Dessication-induced 1VOC superfamily protein (DSI-1VOC) in Arabidopsis thaliana

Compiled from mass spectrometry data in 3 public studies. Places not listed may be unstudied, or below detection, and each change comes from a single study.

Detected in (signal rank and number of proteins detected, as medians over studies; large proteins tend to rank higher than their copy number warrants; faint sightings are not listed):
  seed  rank 78 of 4600 (2 studies, 76 to 79)

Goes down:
  48 h vs 26 h after imbibition — seeds of Arabidopsis thaliana Col-0 — 2.3x (n=3)
  rof1 mutant vs wild type, both after heat acclimation at 37 °C — rof1 mutant Arabidopsis thaliana seedlings vs wild-type Arabidopsis thaliana seedlings — 4.8x (n=3)
  rof2 mutant vs wild type, both after heat acclimation at 37 °C — rof2 mutant Arabidopsis thaliana seedlings vs wild-type Arabidopsis thaliana seedlings — 3.9x (n=3)
  rof1 rof2 double mutant vs wild type, both after heat acclimation at 37 °C — rof1 rof2 double mutant Arabidopsis thaliana seedlings vs wild-type Arabidopsis thaliana seedlings — 3.1x (n=3)